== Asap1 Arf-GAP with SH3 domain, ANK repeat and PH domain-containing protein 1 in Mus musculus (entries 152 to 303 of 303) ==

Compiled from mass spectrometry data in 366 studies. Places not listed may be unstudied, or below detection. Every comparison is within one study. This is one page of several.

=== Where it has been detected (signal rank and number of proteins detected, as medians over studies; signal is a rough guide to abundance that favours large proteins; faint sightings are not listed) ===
- naive CD8+ T cells — no. 3100 of 4700 (2 studies, 2900 to 3300)
- mini-oocytes — no. 3500 of 6000 (1 study)
- epididymal white adipose tissue — no. 3400 of 5500 (2 studies, 2800 to 4000)
- splenic red pulp macrophages — no. 3700 of 6400 (1 study)
- iKras PDAC cells — no. 3300 of 5100 (1 study)
- primary myoblasts — no. 3700 of 6000 (1 study)
- stomach — no. 4200 of 7700 (2 studies, 3100 to 5400)
- colon epithelial cells — no. 4400 of 7700 (1 study)
- adipose tissue — no. 4100 of 6500 (1 study)
- BV-2 cells — no. 4600 of 8100 (1 study)
- jejunum — no. 4500 of 7600 (2 studies, 2200 to 6700)
- CD8+ T cells — no. 4400 of 7100 (5 studies, 4100 to 5300)
- IMG microglial cells — no. 4900 of 7700 (2 studies, 4400 to 5400)
- anterior presomitic mesoderm — no. 4900 of 7500 (1 study)
- colon — no. 5700 of 9400 (2 studies, 5400 to 5900)
- posterior presomitic mesoderm — no. 5000 of 7400 (1 study)
- pancreatic cancer cells — no. 4900 of 7100 (1 study)
- somites — no. 5200 of 7500 (1 study)
- ovary — no. 5400 of 7900 (1 study)

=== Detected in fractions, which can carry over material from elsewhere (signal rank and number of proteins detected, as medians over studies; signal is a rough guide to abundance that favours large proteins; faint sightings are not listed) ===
- cerebral cortex, synaptoneurosomes — no. 610 of 8600 (1 study)
- brain, synaptoneurosomes — no. 570 of 4300 (1 study)
- cerebral cortex, synaptosomes — no. 1000 of 6400 (2 studies, 900 to 1200)
- striatum, synaptosomes — no. 1200 of 7800 (1 study)
- hippocampus, synaptosomes — no. 1000 of 4900 (4 studies, 240 to 1700)
- cerebral cortex, cytosol — no. 1400 of 8200 (1 study)
- brain, membranes — no. 950 of 3900 (3 studies, 470 to 1000)
- C2C12 cells, cytoplasm — no. 1600 of 6900 (1 study)
- hippocampus, cytosol — no. 1700 of 7800 (1 study)
- gonadal white adipocytes, culture medium — no. 1700 of 6900 (1 study)

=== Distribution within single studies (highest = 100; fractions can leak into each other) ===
- glomerular endothelial cells 100, mesangial cells 62, podocytes 17
- brain 100, kidney 31, liver 31
- cultured microglia 100, microglia 35, BV-2 cells 18
- brain 100, kidney 38, liver 38
- brain 100, spleen 60, bone marrow 55, lung 48, down to heart 14
- sciatic nerve 100, dorsal root ganglion 32, dorsal spinal cord 20, paw skin 5
- frontal cortex 100, hippocampus 67, striatum 61, tectum 57, down to septum 40
- fractions of 4T1 cells: large extracellular vesicles 100, 2800 g pellet 69, small extracellular vesicles 65, blebbisomes 56, down to motile vesicles 30

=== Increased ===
- trametinib plus nintedanib (3 days) vs untreated — secreted proteins in concentrated culture supernatant of mouse 9091 pancreatic cancer cells — 6.5× (n=3)
- trametinib plus nintedanib (7 days) vs untreated — secreted proteins in concentrated culture supernatant of mouse 9091 pancreatic cancer cells — 13× (n=3)
- quizartinib (24 h) vs untreated — mouse Ba/F3 cells expressing FLT3-ITD with the insertion in the juxtamembrane domain — 1.5× (n=4)
- quizartinib (24 h) vs untreated — mouse Ba/F3 cells expressing FLT3-ITD with the insertion in the tyrosine kinase domain — 1.5× (n=4)
- Fa2h knockout vs wild type, at 13 months of age — myelin purified from brains of mice — 1.7× (n=3)
- 4 weeks vs 1 week of age — brain of C57BL/6J mice — 2.8× (n=9)
- PD184352 (2 uM) vs no inhibitor, both GP33-stimulated for 24 h — CD8 T cells sorted from lymph nodes of P14 TCR-transgenic mice after in vitro peptide stimulation — 1.5× (n=3)
- DSS colitis day 80 vs healthy — decellularized extracellular matrix of colon from mice — 2.2× (n=5)
- C. rodentium-attached vs non-attached cells, wild-type infection at 6 dpi — EpCAM+ colonic epithelial cells sorted from distal colon of C57BL/6 mice — 1.6× (n=3)
- Clpp knockout plus Lonp1 knockdown vs control — immortalized mouse embryonic fibroblasts — quantified only in CLPP KO + LONP1 KD (n=3)
- Lonp1 siRNA knockdown vs non-targeting siRNA, both in Clpp knockout cells — immortalized mouse embryonic fibroblasts — quantified only in CLPP KO + LONP1 KD (n=3)
- 2iL to serum/LIF for 3 days vs 2iL — mouse E14Tg2a embryonic stem cells — 1.7× (n=3)
- Elp3 knockout vs control, both with 50 nM rapamycin — mouse EPP2 pancreatic cancer cells with doxycycline-induced Cas9 — 1.5× (n=5)
- 50 nM rapamycin (40 h) vs DMSO in Ctu1 knockout cells — mouse EPP2 pancreatic cancer cells with doxycycline-induced Cas9 — 1.5× (n=5)
- 50 nM rapamycin (40 h) vs DMSO in Elp3 knockout cells — mouse EPP2 pancreatic cancer cells with doxycycline-induced Cas9 — 1.6× (n=5)
- Rbm20 R636Q knock-in vs wild type — NP-40 soluble fraction of left ventricles of 14-17 week old mice — 1.5× (n=6)
- day 4 neutrophils vs day 0 progenitors, control cells — neutrophils differentiated from mouse Hoxb8 cells for 4 days vs mouse Hoxb8 cell-derived progenitors, before differentiation — 1.7× (n=3)
- ethanol vs untreated, in wild-type cells — mouse kidney medullary (KM) cells — quantified only in WT EtOH (n=3)
- cycloheximide vs control — mouse NIH/3T3 fibroblasts — 1.6× (n=4)
- beta-cell Vps41 knockout vs floxed control — pancreatic islets of female mice — 1.8× (n=3)
- round spermatids vs late diplotene spermatocytes — sorted male germ cells from mouse testis — 1.9× (n=3)
- high-fat diet vs control diet — visceral white adipose tissue of adult male C57BL/6 mice — 3× (n=6)

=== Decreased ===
- 8-cell embryo vs 4-cell embryo — mouse oocytes and preimplantation embryos — 1.5× (n=3)
- activated vs naive — primary B cells from mouse lymph nodes — 1.8× (n=3)
- LPS and IL-4 (24 h) vs naive — CD19+ B cells sorted from lymph nodes of adult C57BL/6 mice — 1.8× (n=3)
- anti-IgM (40 h) vs naive — B cells purified from lymph nodes of adult C57BL/6 mice — 1.7× (n=3)
- anti-IgM + anti-CD40 (40 h) vs naive — B cells purified from lymph nodes of adult C57BL/6 mice — 2.1× (n=3)
- GATA-2 -77 enhancer mutant vs wild type — FACS-sorted blood progenitor cells from mice — 1.6× (n=3)
- CD3/CD28 activation for 48 h vs non-stimulated, empty vector — primary CD4+ T cells from mice transduced with an empty vector — 1.8× (n=4)
- CD3/CD28 stimulation for 48 h vs not stimulated, Foxk1 knockout — CD8+ T cells from wild-type mice — 1.8× (n=4)
- CYLD-deficient vs wild-type, day 3 of reprogramming — mouse embryonic fibroblasts and early iPSC colonies during reprogramming with Yamanaka factors — 1.8× (n=3)
- CYLD-deficient vs wild-type, day 4 of reprogramming — mouse embryonic fibroblasts and early iPSC colonies during reprogramming with Yamanaka factors — 2.5× (n=3)
- heterozygous Chchd10 mutant knock-in vs wild type — heart tissue of mice — 1.6× (n=4)
- Slc33a1 knockout with empty vector vs Slc33a1 cDNA add-back — Slc33a1 knockout KPK mouse lung cancer cells — 1.3× (n=3)
- K6W-Ub transgenic vs wild type, at postnatal day 1 — whole lenses of postnatal day 1 C57BL/6J mice — 1.4× (n=3)
- osmotic stress (sucrose 450 mosm/L, 24 h) vs control medium, both Bpgm knockdown — mouse embryonic fibroblast (MEF) cells — 1.6× (n=5)
- 24 h 2D culture of primary hepatocytes vs whole liver — primary hepatocytes isolated from liver of adult male C57BL/6NTac mice and 2D-cultured vs liver of adult male C57BL/6NTac mice — 7.4× (n=8)
- Mov10l1 conditional knockout vs littermate control — testes of adult mice — 7.8× (n=5)
- NHWD870 (4 mg/kg, 3 weeks) vs untreated — testis of six-week-old male C57 mice — 1.4× (n=3)
- pathogenic Th2 (TSLP + anti-GITR) vs classical Th2 polarisation, in HDAC1 knockout cells — in vitro polarised CD4+ T cells from spleen and lymph nodes of mice — 1.3× (n=4)

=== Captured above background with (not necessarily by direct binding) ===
- Homer1 turboID vs cytosolic turboID — streptavidin pull-downs of biotinylated proteins from mouse cortical neurons — 2.8× (n=2)
- PSD95 turboID vs no turboID — streptavidin pull-downs of biotinylated proteins from mouse cortical neurons — 3.6× (n=2)
- Homer1 intrabody-TurboID vs control TurboID — biotinylated proteins captured from hippocampal CA1 pyramidal neurons of mice — 7.9× (n=4)
- BIN1 isoform 1-TurboID vs cytosolic TurboID proximity labeling — streptavidin pull-downs of TurboID-biotinylated proteins from hippocampus-cortex of adult C57BL/6J mice expressing TurboID in neurons after 5 days of biotin in drinking water — 2.2× (n=9)
- BirA*-FAK proximity labelling vs BirA* control — streptavidin pull-downs of biotinylated proteins from mouse im-PSC-C2 pancreatic fibroblasts — quantified only in FAK bait (n=3)
- BirA*-β-Pix proximity labelling vs BirA* control — streptavidin pull-downs of biotinylated proteins from mouse im-PSC-C2 pancreatic fibroblasts — quantified only in β-Pix bait (n=3)
- BirA*-p130Cas proximity labelling vs BirA* alone — streptavidin pull-downs of biotinylated proteins from mouse im-PSC-C2 pancreatic fibroblasts — quantified only in p130Cas bait (n=3)
- BIN1 isoform 1-TurboID vs cytosolic TurboID proximity labeling — streptavidin pull-downs of TurboID-biotinylated proteins from mouse N2a neuroblastoma cells stably expressing TurboID, labelled with 50 µM biotin for 30 min — 2.7× (n=3)
- Advillin-Cre TurboID vs Cre-negative control, both given biotin water — streptavidin pull-downs from plantar paw skin of adult mice fed biotin water — quantified only in TurboID peripheral terminals (n=9)
- PSD-targeted TurboID vs no TurboID — streptavidin pull-downs from somatosensory cortex of Tlx3-Cre mice (layer 5 IT neurons) — 11× (n=2)
- PSD-targeted TurboID vs no TurboID — streptavidin pull-downs from somatosensory cortex of Sim1-Cre mice (layer 5 PT neurons) — 14× (n=2)

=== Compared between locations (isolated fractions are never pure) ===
- MoVes vs small EVs — extracellular vesicles from mouse 4T1 breast cancer cells — 1.9× lower (n=3)
- MoVes vs large EVs — extracellular vesicles from mouse 4T1 breast cancer cells — 3.8× lower (n=3)
- isolated brain endothelial cells vs full brain tissue — Mus musculus — 14× lower (n=4)
- cerebellum vs frontal cortex — Mus musculus — 2.5× lower (n=8)
- GFP-positive interneurons vs GFP-negative cells, both from sham mice — Mus musculus — 2.7× higher (n=6)
- dentate gyrus granule cells vs CA pyramidal cells — Mus musculus — 5.2× lower (n=2)
- dorsal spinal cord vs dorsal root ganglia — Mus musculus — 1.6× lower (n=6)
- hippocampus vs cerebral cortex — Mus musculus — 1.8× lower (n=16)
- kidney vs brain — Mus musculus — 3.2× lower (n=2)
- kidney vs brain — Mus musculus — 2.7× lower (n=2)
- liver vs brain — Mus musculus — 3.3× lower (n=2)
- liver vs brain — Mus musculus — 2.6× lower (n=2)
- lung vs liver, ZT7 — Mus musculus nuclear extract — 1.8× higher (n=3)
- lung vs liver, ZT10 — Mus musculus nuclear extract — 2.1× higher (n=3)
- mesangial cells vs endothelial cells — Mus musculus — 1.5× lower (n=5)
- podocytes vs endothelial cells — Mus musculus — 5.8× lower (n=5)

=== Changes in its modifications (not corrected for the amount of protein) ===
- S1045 phosphorylation (Q9QWY8): dexamethasone vs untreated, both insulin-stimulated — mouse 3T3-L1 adipocytes differentiated in culture — 1.9× lower (n=4)
- S1045 phosphorylation (Q9QWY8): dexamethasone vs untreated, both unstimulated — mouse 3T3-L1 adipocytes differentiated in culture — 1.7× lower (n=4)
- S1045 phosphorylation (Q9QWY8): JAK2 V617F vs wild-type JAK2, both untreated — mouse Ba/F3 pro-B cells expressing JAK2 — 2.3× higher (n=4)
- S1045 phosphorylation (Q9QWY8): 72 h of epiblast-like cell induction vs untreated — mouse embryonic stem cells (E14TG2a) differentiated towards epiblast-like cells — 2.6× lower (n=4)
- S1045 phosphorylation (Q9QWY8): 1-NM-PP1 vs DMSO pretreatment, both with 4OHT induction — Erk1-knockout, Erk2-null mouse embryonic stem cells expressing analogue-sensitive Erk2 Q103A and inducible cRAF-ErT2 — 1.4× lower (n=3)
- S1045 phosphorylation (Q9QWY8): high KCl (56 mM, 5 min) vs low KCl (5.6 mM, 5 min) — cultured hippocampal neurons from mouse embryos (DIV21) — 1.5× lower (n=4)
- S1045 phosphorylation (Q9QWY8): p38a deletion (4-hydroxytamoxifen) vs ethanol vehicle — mouse mammary tumour cells with a conditional p38a (Mapk14) allele, SILAC-labelled cultures, phosphopeptide-enriched — 1.6× higher (n=7)
- S1045 phosphorylation (Q9QWY8): Fgfr2 lacking exon 18 overexpression vs GFP — mouse NMuMG mammary epithelial cells stably expressing the indicated construct — 2.7× higher (n=4)
- S1045 phosphorylation (Q9QWY8): Fgfr2 lacking exon 18 vs full-length Fgfr2 — mouse NMuMG mammary epithelial cells stably expressing the indicated construct — 1.8× higher (n=4)
- S1059 phosphorylation (Q9QWY8): dexamethasone vs untreated, both insulin-stimulated — mouse 3T3-L1 adipocytes differentiated in culture — 2× lower (n=4)
- S1059 phosphorylation (Q9QWY8): antimycin A vs untreated, both insulin-stimulated — mouse 3T3-L1 adipocytes differentiated in culture — 2× lower (n=4)
- S1059 phosphorylation (Q9QWY8): antimycin A vs untreated, both unstimulated — mouse 3T3-L1 adipocytes differentiated in culture — 2× lower (n=4)
- S1059 phosphorylation (Q9QWY8): quizartinib (24 h) vs untreated — mouse Ba/F3 cells expressing FLT3-ITD with the insertion in the juxtamembrane domain — 1.6× higher (n=4)
- S12 phosphorylation (Q9QWY8): dexamethasone vs untreated, both insulin-stimulated — mouse 3T3-L1 adipocytes differentiated in culture — 3.6× lower (n=4)
- S732 phosphorylation (Q9QWY8): dexamethasone vs untreated, both insulin-stimulated — mouse 3T3-L1 adipocytes differentiated in culture — 1.7× lower (n=4)
- S732 phosphorylation (Q9QWY8): dexamethasone vs untreated, both unstimulated — mouse 3T3-L1 adipocytes differentiated in culture — 1.9× lower (n=4)
- S732 phosphorylation (Q9QWY8): JAK2 V617F vs wild-type JAK2, both untreated — mouse Ba/F3 pro-B cells expressing JAK2 — 1.9× higher (n=4)
- S732 phosphorylation (Q9QWY8): EPO vs untreated, wild-type JAK2 — mouse Ba/F3 pro-B cells expressing JAK2 — 3.4× lower (n=4)
- S732 phosphorylation (Q9QWY8): 32 °C vs 37 °C, both in 350 mOsm/l medium — quiescent primary lung fibroblasts from mice, grown to confluence in culture — 1.3× higher (n=2)
- S732 phosphorylation (Q9QWY8): Fgfr2 lacking exon 18 overexpression vs GFP — mouse NMuMG mammary epithelial cells stably expressing the indicated construct — 1.7× higher (n=4)
- S732+S741 phosphorylation (Q9QWY8): TrkC D240A;D242A knock-in vs wild type — cortex of 4-6 week-old mice — 1.4× higher (n=4)
- S741 phosphorylation (Q9QWY8): JAK2 V617F vs wild-type JAK2, both untreated — mouse Ba/F3 pro-B cells expressing JAK2 — 2.9× higher (n=4)
- S741 phosphorylation (Q9QWY8): pilocarpine-induced status epilepticus vs mock treatment, both 24 h after, diazepam given to both — hippocampus of adult male C57BL/6N mice — 1.3× lower (n=4)
- S741 phosphorylation (Q9QWY8): day 3 vs day 1 after plating, wild-type Erk1 — mouse NIH3T3 cell clones stably expressing human Erk1 — 2.7× lower (n=3)
- S741 phosphorylation (Q9QWY8): day 3 vs day 1 after plating, Erk1 R84S — mouse NIH3T3 cell clones stably expressing human Erk1 — 2.7× lower (n=3)
- S753 phosphorylation (Q9QWY8): day 3 vs day 1 after plating, Erk1 R84S — mouse NIH3T3 cell clones stably expressing human Erk1 — 4.1× lower (n=3)
- S854 phosphorylation (Q9QWY8): insulin (100 nM, 10 min) vs no insulin, in control cells — mouse 3T3-L1 adipocytes differentiated in culture — 3.2× higher (n=6)
- S854 phosphorylation (Q9QWY8): insulin (100 nM, 10 min) vs no insulin, in dexamethasone-treated cells — mouse 3T3-L1 adipocytes differentiated in culture — 5.5× higher (n=4)
- S854 phosphorylation (Q9QWY8): insulin (100 nM, 10 min) vs no insulin, in TNF-treated cells — mouse 3T3-L1 adipocytes differentiated in culture — 2.4× higher (n=4)
- S854 phosphorylation (Q9QWY8): insulin (100 nM, 10 min) vs no insulin, in MPQ-treated cells — mouse 3T3-L1 adipocytes differentiated in culture — 3× higher (n=4); this study has 2 more such comparisons
- S854 phosphorylation (Q9QWY8): JAK2 V617F vs wild-type JAK2, both untreated — mouse Ba/F3 pro-B cells expressing JAK2 — 1.7× higher (n=4)
- S854 phosphorylation (Q9QWY8): MEK inhibitor vs DMSO — mouse Ba/F3 pro-B cells expressing JAK2 V617F — 1.7× lower (n=4)
- S854 phosphorylation (Q9QWY8): TrkC D240A;D242A knock-in vs wild type — cortex of 4-6 week-old mice — 1.4× lower (n=4)
- S854 phosphorylation (Q9QWY8): 72 h of epiblast-like cell induction vs untreated — mouse embryonic stem cells (E14TG2a) differentiated towards epiblast-like cells — 3.6× lower (n=4)
- S854 phosphorylation (Q9QWY8): Fgfr2 lacking exon 18 overexpression vs GFP — mouse NMuMG mammary epithelial cells stably expressing the indicated construct — 1.6× higher (n=4)
- S854 and/or S858 phosphorylation (Q9QWY8): 4OHT induction of cRAF-ErT2 (2 h) vs non-induced, both with DMSO — Erk1-knockout, Erk2-null mouse embryonic stem cells expressing analogue-sensitive Erk2 Q103A and inducible cRAF-ErT2 — 1.9× higher (n=3)
- S858 phosphorylation (Q9QWY8): insulin stimulation vs no insulin, both untreated — 3T3-L1 adipocytes differentiated in culture from fibroblasts — 3.4× higher (n=4)
- S858 phosphorylation (Q9QWY8): insulin (100 nM, 10 min) vs no insulin, in control cells — mouse 3T3-L1 adipocytes differentiated in culture — 3.2× higher (n=6)
- S858 phosphorylation (Q9QWY8): insulin (100 nM, 10 min) vs no insulin, in dexamethasone-treated cells — mouse 3T3-L1 adipocytes differentiated in culture — 5.8× higher (n=4)
- S858 phosphorylation (Q9QWY8): insulin (100 nM, 10 min) vs no insulin, in TNF-treated cells — mouse 3T3-L1 adipocytes differentiated in culture — 2.4× higher (n=4)
- S858 phosphorylation (Q9QWY8): insulin (100 nM, 10 min) vs no insulin, in MPQ-treated cells — mouse 3T3-L1 adipocytes differentiated in culture — 2.8× higher (n=4); this study has 3 more such comparisons
- S858 phosphorylation (Q9QWY8): JAK2 V617F vs wild-type JAK2, both untreated — mouse Ba/F3 pro-B cells expressing JAK2 — 1.9× higher (n=4)
- S858 phosphorylation (Q9QWY8): MEK inhibitor vs DMSO — mouse Ba/F3 pro-B cells expressing JAK2 V617F — 2.4× lower (n=4)
- S858 phosphorylation (Q9QWY8): Ybx1 shRNA knockdown vs non-targeting shRNA — mouse Ba/F3 pro-B cells expressing JAK2 V617F — 1.6× lower (n=4)
- S858 phosphorylation (Q9QWY8): 72 h of epiblast-like cell induction vs untreated — mouse embryonic stem cells (E14TG2a) differentiated towards epiblast-like cells — 3.8× lower (n=4)
- S858 phosphorylation (Q9QWY8): BVD-523 vs no inhibitor, wild-type Erk1, day 3 — mouse NIH3T3 cell clones stably expressing human Erk1 — 3.3× lower (n=3)
- S9 phosphorylation (Q9QWY8): dexamethasone vs untreated, both insulin-stimulated — mouse 3T3-L1 adipocytes differentiated in culture — 5.7× lower (n=4)
- S9 phosphorylation (Q9QWY8): TNF vs untreated, both insulin-stimulated — mouse 3T3-L1 adipocytes differentiated in culture — 3.3× lower (n=4)